## stau2.L, Double-stranded RNA-binding protein Staufen homolog 2 in Xenopus laevis

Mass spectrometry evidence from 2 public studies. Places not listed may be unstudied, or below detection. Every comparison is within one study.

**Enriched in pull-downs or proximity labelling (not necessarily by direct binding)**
  immunoprecipitates from size-exclusion void fractions of formaldehyde-crosslinked stage II Xenopus laevis oocyte lysate | hnRNP antibody IP vs control IgG IP | 5.8-fold (n=4)

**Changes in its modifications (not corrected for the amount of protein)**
  S517 phosphorylation (A0A8J1KVT6): progesterone-matured Xenopus laevis oocytes injected with HA-TRIM21 mRNA | Gwl depletion vs control antibody, 4 h after germinal vesicle breakdown | 8.2-fold lower (n=5)
  T518 phosphorylation (A0A8J1KVT6): progesterone-matured Xenopus laevis oocytes injected with HA-TRIM21 mRNA | Gwl depletion vs control antibody, at germinal vesicle breakdown | 4.7-fold lower (n=5)